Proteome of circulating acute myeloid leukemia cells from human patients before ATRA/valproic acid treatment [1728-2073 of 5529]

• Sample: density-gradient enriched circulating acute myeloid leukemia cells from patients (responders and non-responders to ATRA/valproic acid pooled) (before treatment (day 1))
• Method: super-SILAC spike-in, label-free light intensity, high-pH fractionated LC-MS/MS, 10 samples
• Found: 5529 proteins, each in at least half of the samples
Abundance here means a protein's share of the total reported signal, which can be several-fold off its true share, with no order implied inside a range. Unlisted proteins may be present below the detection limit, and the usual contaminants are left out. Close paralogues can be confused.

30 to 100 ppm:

| gene | accession | name |
| --- | --- | --- |
| AAAS | Q9NRG9 | Aladin |
| ABCB10 | Q9NRK6 | ATP-binding cassette sub-family B member 10, mitochondrial |
| ABHD12 | Q8N2K0 | Lysophosphatidylserine lipase ABHD12 |
| ACBD3 | Q9H3P7 | Golgi resident protein GCP60 |
| ACSF2 | Q96CM8 | Medium-chain acyl-CoA ligase ACSF2, mitochondrial |
| ADA | P00813 | Adenosine deaminase |
| ADAM10 | O14672 | Disintegrin and metalloproteinase domain-containing protein 10 |
| ADK | P55263 | Adenosine kinase |
| ADRM1 | Q16186 | Proteasomal ubiquitin receptor ADRM1 |
| ADSS2 | P30520 | Adenylosuccinate synthetase isozyme 2 |
| AGPAT5 | Q9NUQ2 | 1-acyl-sn-glycerol-3-phosphate acyltransferase epsilon |
| AGTRAP | Q6RW13 | Type-1 angiotensin II receptor-associated protein |
| AHCTF1 | Q8WYP5 | Protein ELYS |
| AIMP2 | Q13155 | Aminoacyl tRNA synthase complex-interacting multifunctional protein 2 |
| AKAP9 | Q99996 | A-kinase anchor protein 9 |
| ALDH3B1 | P43353 | Aldehyde dehydrogenase family 3 member B1 |
| ANAPC2 | Q9UJX6 | Anaphase-promoting complex subunit 2 |
| APBB1IP | Q7Z5R6 | Amyloid beta A4 precursor protein-binding family B member 1-interacting protein |
| APOBEC3C | Q9NRW3 | DNA dC->dU-editing enzyme APOBEC-3C |
| APOM | O95445 | Apolipoprotein M |
| APOOL | Q6UXV4 | MICOS complex subunit MIC27 |
| APPL1 | Q9UKG1 | DCC-interacting protein 13-alpha |
| ARAP1 | Q96P48 | Arf-GAP with Rho-GAP domain, ANK repeat and PH domain-containing protein 1 |
| ARF5 | P84085 | ADP-ribosylation factor 5 |
| ARF6 | P62330 | ADP-ribosylation factor 6 |
| ARGLU1 | Q9NWB6 | Arginine and glutamate-rich protein 1 |
| ARL6IP1 | Q15041 | ADP-ribosylation factor-like protein 6-interacting protein 1 |
| ARMC10 | Q8N2F6 | Armadillo repeat-containing protein 10 |
| ARPC5L | Q9BPX5 | Actin-related protein 2/3 complex subunit 5-like protein |
| ASH2L | Q9UBL3 | Set1/Ash2 histone methyltransferase complex subunit ASH2 |
| ATM | Q13315 | Serine-protein kinase ATM |
| ATP5F1E/ATP5F1EP2 | P56381 | ATP synthase F(1) complex subunit epsilon, mitochondrial |
| ATP5IF1 | Q9UII2 | ATPase inhibitor, mitochondrial |
| ATPAF1 | Q5TC12 | ATP synthase mitochondrial F1 complex assembly factor 1 |
| ATXN10 | Q9UBB4 | Ataxin-10 |
| BACC1 | Q8IXM2 | BPTF-associated chromatin complex component 1 |
| BCKDHA | P12694 | 2-oxoisovalerate dehydrogenase subunit alpha, mitochondrial |
| BLOC1S2 | Q6QNY1 | Biogenesis of lysosome-related organelles complex 1 subunit 2 |
| BMS1 | Q14692 | Ribosome biogenesis protein BMS1 homolog |
| BOD1L1 | Q8NFC6 | Biorientation of chromosomes in cell division protein 1-like 1 |
| BRI3BP | Q8WY22 | BRI3-binding protein |
| BUD31 | P41223 | Protein BUD31 homolog |
| BZW2 | Q9Y6E2 | eIF5-mimic protein 1 |
| C3 | P01024 | Complement C3 |
| CALU | O43852 | Calumenin |
| CASP1 | P29466 | Caspase-1 |
| CASP3 | P42574 | Caspase-3 |
| CCDC51 | Q96ER9 | Mitochondrial potassium channel |
| CCS | O14618 | Copper chaperone for superoxide dismutase |
| CD2BP2 | O95400 | CD2 antigen cytoplasmic tail-binding protein 2 |
| CD63 | P08962 | CD63 antigen |
| CD68 | P34810 | Macrosialin |
| CDC40 | O60508 | Pre-mRNA-processing factor 17 |
| CDS2 | O95674 | Phosphatidate cytidylyltransferase 2 |
| CDV3 | Q9UKY7 | Protein CDV3 homolog |
| CFD | P00746 | Complement factor D |
| CHCHD2/CHCHD2P9 | Q9Y6H1 | Coiled-coil-helix-coiled-coil-helix domain-containing protein 2 |
| CHMP2A | O43633 | Charged multivesicular body protein 2a |
| CISD1 | Q9NZ45 | CDGSH iron-sulfur domain-containing protein 1 |
| CISD2 | Q8N5K1 | CDGSH iron-sulfur domain-containing protein 2 |
| CLIC4 | Q9Y696 | Chloride intracellular channel protein 4 |
| CLPB | Q9H078 | Mitochondrial disaggregase |
| CLPX | O76031 | ATP-dependent clpX-like chaperone, mitochondrial |
| CLTB | P09497 | Clathrin light chain B |
| CMPK1 | P30085 | UMP-CMP kinase |
| CNP | P09543 | 2',3'-cyclic-nucleotide 3'-phosphodiesterase |
| COA3 | Q9Y2R0 | Cytochrome c oxidase assembly factor 3 homolog, mitochondrial |
| COL1A1 | P02452 | Collagen alpha-1(I) chain |
| COQ5 | Q5HYK3 | 2-methoxy-6-polyprenyl-1,4-benzoquinol methylase, mitochondrial |
| COX7A2L | O14548 | Cytochrome c oxidase subunit 7A2-like, mitochondrial |
| CPPED1 | Q9BRF8 | Serine/threonine-protein phosphatase CPPED1 |
| CRYZ | Q08257 | Quinone oxidoreductase |
| CSDE1 | O75534 | Cold shock domain-containing protein E1 |
| CTR9 | Q6PD62 | RNA polymerase-associated protein CTR9 homolog |
| CUL3 | Q13618 | Cullin-3 |
| CUL4A | Q13619 | Cullin-4A |
| CWC15 | Q9P013 | Spliceosome-associated protein CWC15 homolog |
| CYB5A | P00167 | Cytochrome b5 |
| CYBA | P13498 | Cytochrome b-245 light chain |
| DDX27 | Q96GQ7 | Probable ATP-dependent RNA helicase DDX27 |
| DDX47 | Q9H0S4 | Probable ATP-dependent RNA helicase DDX47 |
| DEF6 | Q9H4E7 | Differentially expressed in FDCP 6 homolog |
| DHX16 | O60231 | Pre-mRNA-splicing factor ATP-dependent RNA helicase DHX16 |
| DNAJC10 | Q8IXB1 | DnaJ homolog subfamily C member 10 |
| DNAJC7 | Q99615 | DnaJ homolog subfamily C member 7 |
| DNPEP | Q9ULA0 | Aspartyl aminopeptidase |
| DTYMK | P23919 | Thymidylate kinase |
| DYNC1LI1 | Q9Y6G9 | Cytoplasmic dynein 1 light intermediate chain 1 |
| EBNA1BP2 | Q99848 | Probable rRNA-processing protein EBP2 |
| ECPAS | Q5VYK3 | Proteasome adapter and scaffold protein ECM29 |
| EIF2A | Q9BY44 | Eukaryotic translation initiation factor 2A |
| EIF3J | O75822 | Eukaryotic translation initiation factor 3 subunit J |
| EIF4B | P23588 | Eukaryotic translation initiation factor 4B |
| ELAC2 | Q9BQ52 | Zinc phosphodiesterase ELAC protein 2 |
| ELOC | Q15369 | Elongin-C |
| ELOVL1 | Q9BW60 | Very long chain fatty acid elongase 1 |
| EPS15 | P42566 | Epidermal growth factor receptor substrate 15 |
| ETFDH | Q16134 | Electron transfer flavoprotein-ubiquinone oxidoreductase, mitochondrial |
| EXOSC2 | Q13868 | Exosome complex component RRP4 |
| EXOSC3 | Q9NQT5 | Exosome complex component RRP40 |
| EXOSC6 | Q5RKV6 | Exosome complex component MTR3 |
| EXOSC7 | Q15024 | Exosome complex component RRP42 |
| FAHD1 | Q6P587 | Oxaloacetate tautomerase FAHD1, mitochondrial |
| FAM136A | Q96C01 | Protein FAM136A |
| FBXO30 | Q8TB52 | F-box only protein 30 |
| FDFT1 | P37268 | Squalene synthase |
| FLI1 | Q01543 | Friend leukemia integration 1 transcription factor |
| G3BP2 | Q9UN86 | Ras GTPase-activating protein-binding protein 2 |
| GALNT2 | Q10471 | Polypeptide N-acetylgalactosaminyltransferase 2 |
| GATAD2B | Q8WXI9 | Transcriptional repressor p66-beta |
| GFUS | Q13630 | GDP-L-fucose synthase |
| GGCT | O75223 | Gamma-glutamylcyclotransferase |
| GHITM | Q9H3K2 | Growth hormone-inducible transmembrane protein |
| GID8 | Q9NWU2 | Glucose-induced degradation protein 8 homolog |
| GIT2 | Q14161 | ARF GTPase-activating protein GIT2 |
| GLA | P06280 | Alpha-galactosidase A |
| GLRX3 | O76003 | Glutaredoxin-3 |
| GLRX5 | Q86SX6 | Glutaredoxin-related protein 5, mitochondrial |
| GMIP | Q9P107 | GEM-interacting protein |
| GNA13 | Q14344 | Guanine nucleotide-binding protein subunit alpha-13 |
| GNL3 | Q9BVP2 | Guanine nucleotide-binding protein-like 3 |
| GNPDA1 | P46926 | Glucosamine-6-phosphate deaminase 1 |
| GOLGB1 | Q14789 | Golgin subfamily B member 1 |
| GOT1 | P17174 | Aspartate aminotransferase, cytoplasmic |
| GPS1 | Q13098 | COP9 signalosome complex subunit 1 |
| GTF3C1 | Q12789 | General transcription factor 3C polypeptide 1 |
| GTF3C4 | Q9UKN8 | General transcription factor 3C polypeptide 4 |
| GYPC | P04921 | Glycophorin-C |
| HARS1 | P12081 | Histidine--tRNA ligase, cytoplasmic |
| HDGFL2 | Q7Z4V5 | Hepatoma-derived growth factor-related protein 2 |
| HEBP1 | Q9NRV9 | Heme-binding protein 1 |
| HIGD2A | Q9BW72 | HIG1 domain family member 2A, mitochondrial |
| HLA-C | P10321 | HLA class I histocompatibility antigen, C alpha chain |
| HMBS | P08397 | Porphobilinogen deaminase |
| HPCAL1/HPCA | P37235 | Hippocalcin-like protein 1 |
| HTRA2 | O43464 | Serine protease HTRA2, mitochondrial |
| HVCN1 | Q96D96 | Voltage-gated hydrogen channel 1 |
| IL16 | Q14005 | Pro-interleukin-16 |
| IL3RA | P26951 | Interleukin-3 receptor subunit alpha |
| ILKAP | Q9H0C8 | Integrin-linked kinase-associated serine/threonine phosphatase 2C |
| IMPA1 | P29218 | Inositol monophosphatase 1 |
| ITGA4 | P13612 | Integrin alpha-4 |
| KATNAL2 | Q8IYT4 | Katanin p60 ATPase-containing subunit A-like 2 |
| KDM3B | Q7LBC6 | Lysine-specific demethylase 3B |
| KIF11 | P52732 | Kinesin-like protein KIF11 |
| KIF2A | O00139 | Kinesin-like protein KIF2A |
| KRI1 | Q8N9T8 | Protein KRI1 homolog |
| KRR1 | Q13601 | KRR1 small subunit processome component homolog |
| L2HGDH | Q9H9P8 | L-2-hydroxyglutarate dehydrogenase, mitochondrial |
| LAMTOR5 | O43504 | Ragulator complex protein LAMTOR5 |
| LARP7 | Q4G0J3 | La-related protein 7 |
| LGALS3BP | Q08380 | Galectin-3-binding protein |
| LIPA | P38571 | Lysosomal acid lipase/cholesteryl ester hydrolase |
| LRP1 | Q07954 | Prolow-density lipoprotein receptor-related protein 1 |
| LSM5 | Q9Y4Y9 | U6 snRNA-associated Sm-like protein LSm5 |
| LSM7 | Q9UK45 | U6 snRNA-associated Sm-like protein LSm7 |
| MACROH2A2 | Q9P0M6 | Core histone macro-H2A.2 |
| MANBA | O00462 | Beta-mannosidase |
| MAP4 | P27816 | Microtubule-associated protein 4 |
| MAPRE2 | Q15555 | Microtubule-associated protein RP/EB family member 2 |
| MAVS | Q7Z434 | Mitochondrial antiviral-signaling protein |
| MCTS1 | Q9ULC4 | Malignant T-cell-amplified sequence 1 |
| METAP1 | P53582 | Methionine aminopeptidase 1 |
| MFAP1 | P55081 | Microfibrillar-associated protein 1 |
| MFN2 | O95140 | Mitofusin-2 |
| MIA3 | Q5JRA6 | Transport and Golgi organization protein 1 homolog |
| MKI67 | P46013 | Proliferation marker protein Ki-67 |
| MMP8 | P22894 | Neutrophil collagenase |
| MPG | P29372 | DNA-3-methyladenine glycosylase |
| MPP1 | Q00013 | 55 kDa erythrocyte membrane protein |
| MPV17 | P39210 | Mitochondrial inner membrane protein Mpv17 |
| MRPL4 | Q9BYD3 | Large ribosomal subunit protein uL4m |
| MRPS31 | Q92665 | Small ribosomal subunit protein mS31 |
| MRPS9 | P82933 | Small ribosomal subunit protein uS9m |
| MTA1 | Q13330 | Metastasis-associated protein MTA1 |
| MTAP | Q13126 | S-methyl-5'-thioadenosine phosphorylase |
| MTX1 | Q13505 | Metaxin-1 |
| MYH10 | P35580 | Myosin-10 |
| NAA10 | P41227 | N-alpha-acetyltransferase 10 |
| NAA15 | Q9BXJ9 | N-alpha-acetyltransferase 15, NatA auxiliary subunit |
| NARS2 | Q96I59 | Asparaginyl-tRNA synthetase |
| NCF4 | Q15080 | Neutrophil cytosol factor 4 |
| NDUFA11 | Q86Y39 | NADH dehydrogenase [ubiquinone] 1 alpha subcomplex subunit 11 |
| NDUFA12 | Q9UI09 | NADH dehydrogenase [ubiquinone] 1 alpha subcomplex subunit 12 |
| NDUFA3 | O95167 | NADH dehydrogenase [ubiquinone] 1 alpha subcomplex subunit 3 |
| NDUFAB1 | O14561 | Acyl carrier protein, mitochondrial |
| NDUFB4 | O95168 | NADH dehydrogenase [ubiquinone] 1 beta subcomplex subunit 4 |
| NDUFS7 | O75251 | NADH dehydrogenase [ubiquinone] iron-sulfur protein 7, mitochondrial |
| NEK9 | Q8TD19 | Serine/threonine-protein kinase Nek9 |
| NFKB1 | P19838 | Nuclear factor NF-kappa-B p105 subunit |
| NIBAN1 | Q9BZQ8 | Protein Niban 1 |
| NIFK | Q9BYG3 | MKI67 FHA domain-interacting nucleolar phosphoprotein |
| NLRX1 | Q86UT6 | NLR family member X1 |
| NMT1 | P30419 | Glycylpeptide N-tetradecanoyltransferase 1 |
| NOC2L | Q9Y3T9 | Nucleolar complex protein 2 homolog |
| NOC4L | Q9BVI4 | Nucleolar complex protein 4 homolog |
| NOL6 | Q9H6R4 | Nucleolar protein 6 |
| NOP9 | Q86U38 | Nucleolar protein 9 |
| NPLOC4 | Q8TAT6 | Nuclear protein localization protein 4 homolog |
| NRDC | O43847 | Nardilysin |
| NUP37 | Q8NFH4 | Nucleoporin Nup37 |
| P4HA1 | P13674 | Prolyl 4-hydroxylase subunit alpha-1 |
| PABPC4 | Q13310 | Polyadenylate-binding protein 4 |
| PAF1 | Q8N7H5 | RNA polymerase II-associated factor 1 homolog |
| PAFAH1B3 | Q15102 | Platelet-activating factor acetylhydrolase IB subunit alpha1 |
| PAPSS1 | O43252 | Bifunctional 3'-phosphoadenosine 5'-phosphosulfate synthase 1 |
| PCYOX1L | Q8NBM8 | Prenylcysteine oxidase 1-like |
| PDIA5 | Q14554 | Protein disulfide-isomerase A5 |
| PDP1 | Q9P0J1 | [Pyruvate dehydrogenase [acetyl-transferring]]-phosphatase 1, mitochondrial |
| PDPR | Q8NCN5 | Pyruvate dehydrogenase phosphatase regulatory subunit, mitochondrial |
| PDXK | O00764 | Pyridoxal kinase |
| PEX11B | O96011 | Peroxisomal membrane protein 11B |
| PGAM5 | Q96HS1 | Serine/threonine-protein phosphatase PGAM5, mitochondrial |
| PHF6 | Q8IWS0 | PHD finger protein 6 |
| PHIP | Q8WWQ0 | PH-interacting protein |
| PHPT1 | Q9NRX4 | 14 kDa phosphohistidine phosphatase |
| PI4KA | P42356 | Phosphatidylinositol 4-kinase alpha |
| PIGK | Q92643 | GPI-anchor transamidase |
| PIK3R4 | Q99570 | Phosphoinositide 3-kinase regulatory subunit 4 |
| PKN1 | Q16512 | Serine/threonine-protein kinase N1 |
| PLBD1 | Q6P4A8 | Phospholipase B-like 1 |
| PLBD2 | Q8NHP8 | Putative phospholipase B-like 2 |
| PLD3 | Q8IV08 | 5'-3' exonuclease PLD3 |
| PLD4 | Q96BZ4 | 5'-3' exonuclease PLD4 |
| PNPT1 | Q8TCS8 | Polyribonucleotide nucleotidyltransferase 1, mitochondrial |
| POLDIP2 | Q9Y2S7 | Polymerase delta-interacting protein 2 |
| POLR1A | O95602 | DNA-directed RNA polymerase I subunit RPA1 |
| POLR1C | O15160 | DNA-directed RNA polymerases I and III subunit RPAC1 |
| POLR1G | O15446 | DNA-directed RNA polymerase I subunit RPA34 |
| POLR2H | P52434 | DNA-directed RNA polymerases I, II, and III subunit RPABC3 |
| PPIE | Q9UNP9 | Peptidyl-prolyl cis-trans isomerase E |
| PPIL1 | Q9Y3C6 | Peptidyl-prolyl cis-trans isomerase-like 1 |
| PPM1F | P49593 | Protein phosphatase 1F |
| PPP2R2A | P63151 | Serine/threonine-protein phosphatase 2A 55 kDa regulatory subunit B alpha isoform |
| PPP4C | P60510 | Serine/threonine-protein phosphatase 4 catalytic subunit |
| PPP4R3A | Q6IN85 | Serine/threonine-protein phosphatase 4 regulatory subunit 3A |
| PPP6R1 | Q9UPN7 | Serine/threonine-protein phosphatase 6 regulatory subunit 1 |
| PRF1 | P14222 | Perforin-1 |
| PRKACB | P22694 | cAMP-dependent protein kinase catalytic subunit beta |
| PRMT5 | O14744 | Protein arginine N-methyltransferase 5 |
| PRPF38A | Q8NAV1 | Pre-mRNA-splicing factor 38A |
| PRRC2C | Q9Y520 | Protein PRRC2C |
| PSMD10 | O75832 | 26S proteasome non-ATPase regulatory subunit 10 |
| PSMD8 | P48556 | 26S proteasome non-ATPase regulatory subunit 8 |
| PURA | Q00577 | Transcriptional activator protein Pur-alpha |
| PYGB | P11216 | Glycogen phosphorylase, brain form |
| RAB5B | P61020 | Ras-related protein Rab-5B |
| RASGRP2 | Q7LDG7 | RAS guanyl-releasing protein 2 |
| RBBP5 | Q15291 | Retinoblastoma-binding protein 5 |
| RBM12B | Q8IXT5 | RNA-binding protein 12B |
| RBM22 | Q9NW64 | Pre-mRNA-splicing factor RBM22 |
| RBM28 | Q9NW13 | RNA-binding protein 28 |
| RCOR1 | Q9UKL0 | REST corepressor 1 |
| RDH11 | Q8TC12 | Retinol dehydrogenase 11 |
| REEP5 | Q00765 | Receptor expression-enhancing protein 5 |
| RFC1 | P35251 | Replication factor C subunit 1 |
| RFC2 | P35250 | Replication factor C subunit 2 |
| RFC3 | P40938 | Replication factor C subunit 3 |
| RNASEH2C | Q8TDP1 | Ribonuclease H2 subunit C |
| RNF20 | Q5VTR2 | E3 ubiquitin-protein ligase BRE1A |
| RP2 | O75695 | Protein XRP2 |
| RPIA | P49247 | Ribose-5-phosphate isomerase |
| RPS27 | P42677 | Small ribosomal subunit protein eS27 |
| RRP1 | P56182 | Ribosomal RNA processing protein 1 homolog A |
| RRS1 | Q15050 | Ribosome biogenesis regulatory protein homolog |
| RSF1 | Q96T23 | Remodeling and spacing factor 1 |
| SCPEP1 | Q9HB40 | Retinoid-inducible serine carboxypeptidase |
| SDCBP | O00560 | Syntenin-1 |
| SEC61B | P60468 | Protein transport protein Sec61 subunit beta |
| SEC61G | P60059 | Protein transport protein Sec61 subunit gamma |
| SEC62 | Q99442 | Translocation protein SEC62 |
| SELENOF | O60613 | Selenoprotein F |
| SERPINB10 | P48595 | Serpin B10 |
| SERPINB9 | P50453 | Serpin B9 |
| SH3KBP1 | Q96B97 | SH3 domain-containing kinase-binding protein 1 |
| SLC25A10 | Q9UBX3 | Mitochondrial dicarboxylate carrier |
| SLC25A13 | Q9UJS0 | Electrogenic aspartate/glutamate antiporter SLC25A13, mitochondrial |
| SLC7A6OS | Q96CW6 | Probable RNA polymerase II nuclear localization protein SLC7A6OS |
| SLTM | Q9NWH9 | SAFB-like transcription modulator |
| SMAP | O00193 | Small acidic protein |
| SMC4 | Q9NTJ3 | Structural maintenance of chromosomes protein 4 |
| SNX2 | O60749 | Sorting nexin-2 |
| SNX5 | Q9Y5X3 | Sorting nexin-5 |
| SNX6 | Q9UNH7 | Sorting nexin-6 |
| SORD | Q00796 | Sorbitol dehydrogenase |
| SPCS3 | P61009 | Signal peptidase complex subunit 3 |
| SREK1 | Q8WXA9 | Splicing regulatory glutamine/lysine-rich protein 1 |
| STRBP | Q96SI9 | Spermatid perinuclear RNA-binding protein |
| STRN | O43815 | Striatin |
| STXBP3 | O00186 | Syntaxin-binding protein 3 |
| SUGP2 | Q8IX01 | SURP and G-patch domain-containing protein 2 |
| SUPV3L1 | Q8IYB8 | ATP-dependent RNA helicase SUPV3L1, mitochondrial |
| SYNGR2 | O43760 | Synaptogyrin-2 |
| TAOK3 | Q9H2K8 | Serine/threonine-protein kinase TAO3 |
| TBCB | Q99426 | Tubulin-folding cofactor B |
| TET2 | Q6N021 | Methylcytosine dioxygenase TET2 |
| TGFB1 | P01137 | Transforming growth factor beta-1 proprotein |
| THOC1 | Q96FV9 | THO complex subunit 1 |
| THOP1 | P52888 | Thimet oligopeptidase |
| THUMPD1 | Q9NXG2 | THUMP domain-containing protein 1 |
| TIAL1 | Q01085 | Nucleolysin TIAR |
| TIMM50 | Q3ZCQ8 | Mitochondrial import inner membrane translocase subunit TIM50 |
| TIMM8A | O60220 | Mitochondrial import inner membrane translocase subunit Tim8 A |
| TIMM9 | Q9Y5J7 | Mitochondrial import inner membrane translocase subunit Tim9 |
| TKFC | Q3LXA3 | Triokinase/FMN cyclase |
| TLR2 | O60603 | Toll-like receptor 2 |
| TMEM11 | P17152 | Transmembrane protein 11, mitochondrial |
| TMEM205 | Q6UW68 | Transmembrane protein 205 |
| TMEM256 | Q8N2U0 | Transmembrane protein 256 |
| TMSB4X | P62328 | Thymosin beta-4 |
| TMX3 | Q96JJ7 | Protein disulfide-isomerase TMX3 |
| TNFAIP8L2 | Q6P589 | Tumor necrosis factor alpha-induced protein 8-like protein 2 |
| TOP2A | P11388 | DNA topoisomerase 2-alpha |
| TOR4A | Q9NXH8 | Torsin-4A |
| TPM2 | P07951 | Tropomyosin beta chain |
| TRMT112 | Q9UI30 | Multifunctional methyltransferase subunit TRM112-like protein |
| TRRAP | Q9Y4A5 | Transformation/transcription domain-associated protein |
| TSG101 | Q99816 | Tumor susceptibility gene 101 protein |
| TSR1 | Q2NL82 | Pre-rRNA-processing protein TSR1 homolog |
| TUBA1C | Q9BQE3 | Tubulin alpha-1C chain |
| TUBB1 | Q9H4B7 | Tubulin beta-1 chain |
| TXNDC12 | O95881 | Thioredoxin domain-containing protein 12 |
| TYMP | P19971 | Thymidine phosphorylase |
| UBA6 | A0AVT1 | Ubiquitin-like modifier-activating enzyme 6 |
| UBA7 | P41226 | Ubiquitin-like modifier-activating enzyme 7 |
| UBE2M | P61081 | NEDD8-conjugating enzyme Ubc12 |
| UCHL3 | P15374 | Ubiquitin carboxyl-terminal hydrolase isozyme L3 |
| UCHL5 | Q9Y5K5 | Ubiquitin carboxyl-terminal hydrolase isozyme L5 |
| UFM1 | P61960 | Ubiquitin-fold modifier 1 |
| UMPS | P11172 | Uridine 5'-monophosphate synthase |
| USP10 | Q14694 | Ubiquitin carboxyl-terminal hydrolase 10 |
| UTP14A | Q9BVJ6 | U3 small nucleolar RNA-associated protein 14 homolog A |
| VAV1 | P15498 | Proto-oncogene vav |
| VPS33A | Q96AX1 | Vacuolar protein sorting-associated protein 33A |
| VPS4B | O75351 | Vacuolar protein sorting-associated protein 4B |
| WASF2 | Q9Y6W5 | Actin-binding protein WASF2 |
| WASHC2A | Q641Q2 | WASH complex subunit 2A |
| WDR33 | Q9C0J8 | pre-mRNA 3' end processing protein WDR33 |
| WDR36 | Q8NI36 | WD repeat-containing protein 36 |
| WRNIP1 | Q96S55 | ATPase WRNIP1 |
| XPO5 | Q9HAV4 | Exportin-5 |
| XPOT | O43592 | Exportin-T |
| ZC3H11A | O75152 | Zinc finger CCCH domain-containing protein 11A |
| ZC3H15 | Q8WU90 | Zinc finger CCCH domain-containing protein 15 |
| ZC3HAV1 | Q7Z2W4 | Zinc finger CCCH-type antiviral protein 1 |
| ZNF358 | Q9NW07 | Zinc finger protein 358 |